## Pseudomonas putida PP_0883 (Porin, putative)

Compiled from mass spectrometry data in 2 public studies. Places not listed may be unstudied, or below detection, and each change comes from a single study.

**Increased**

- evolved strain LSM1 vs parental strain JE3692, both in glucose minimal medium [cells of engineered Pseudomonas putida KT2440 strains]: 2.5× (n=4)
- evolved strain LSM1 vs parental strain JE3692, both in high sugar mixture medium [cells of engineered Pseudomonas putida KT2440 strains]: 5.7× (n=4)

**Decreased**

- gacA deletion vs parent strain [engineered Pseudomonas putida KT2440 strain 2162 cells]: 7.1× (n=4)